== MYO1B (Myosin IB) in Chlorocebus sabaeus ==

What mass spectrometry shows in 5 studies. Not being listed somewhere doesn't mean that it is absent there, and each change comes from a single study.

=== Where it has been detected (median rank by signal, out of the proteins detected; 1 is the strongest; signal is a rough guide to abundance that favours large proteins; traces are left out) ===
* COS-7 cells	rank 420 of 7900 (1 study)
* Vero E6 cells (Chlorocebus sabaeus with Severe acute respiratory syndrome coronavirus 2)	rank 820 of 4300 (4 studies, 540 to 1300)
* Vero E6 cells	rank 1000 of 5100 (2 studies, 550 to 1500)